**Plasmodium falciparum PF3D7_1135100, Protein phosphatase PPM8, putative**

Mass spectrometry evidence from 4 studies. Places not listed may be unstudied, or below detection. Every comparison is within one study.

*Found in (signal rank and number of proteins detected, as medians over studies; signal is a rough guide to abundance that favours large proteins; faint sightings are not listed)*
cultured cells (Plasmodium falciparum with Homo sapiens)	rank 740 of 2500 (1 study)
asexual blood stage (Plasmodium falciparum with Homo sapiens)	rank 1300 of 5900 (1 study)
gametocytes	rank 1600 of 4300 (1 study)
cultured cells	rank 1600 of 3800 (2 studies, 1500 to 1600)